## KYAT3 (Kynurenine--oxoglutarate transaminase 3) in Equus caballus

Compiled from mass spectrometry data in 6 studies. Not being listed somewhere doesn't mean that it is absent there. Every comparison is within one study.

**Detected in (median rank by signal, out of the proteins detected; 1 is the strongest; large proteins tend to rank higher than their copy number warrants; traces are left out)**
- myofibroblasts: #870 of 3200 (1 study)
- right atrium: #1300 of 3900 (2 studies, 940 to 1700)
- articular cartilage: #1200 of 3000 (1 study)
- right ventricle: #1500 of 4600 (1 study)
- left ventricle: #1400 of 3600 (2 studies, 970 to 1700)
- left atrium: #1500 of 3100 (3 studies, 930 to 1500)
- superficial digital flexor tendon: #2000 of 4600 (1 study)
- common digital extensor tendon: #1900 of 3800 (1 study)
- deep digital flexor tendon: #2200 of 3900 (1 study)